Sus scrofa CHMP7 – Charged multivesicular body protein 7

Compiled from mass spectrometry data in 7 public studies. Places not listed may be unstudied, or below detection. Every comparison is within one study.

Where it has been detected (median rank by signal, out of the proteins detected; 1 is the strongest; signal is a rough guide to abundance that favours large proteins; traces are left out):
- pituitary gland; rank 2200 of 6400 (1 study)
- pancreatic ductal organoids; rank 2500 of 8300 (1 study)
- endometrium; rank 2500 of 5100 (1 study)
- caudate nucleus; rank 2800 of 5100 (1 study)
- cerebral cortex; rank 2900 of 4600 (1 study)
- anterior pituitary cells; rank 3600 of 6400 (1 study)
- pancreas; rank 3900 of 6900 (1 study)

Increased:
- longissimus dorsi muscle of large-body Lijiang pigs; 6 months vs 0 months old, large-body Lijiang pigs: 2.1-fold (n=3)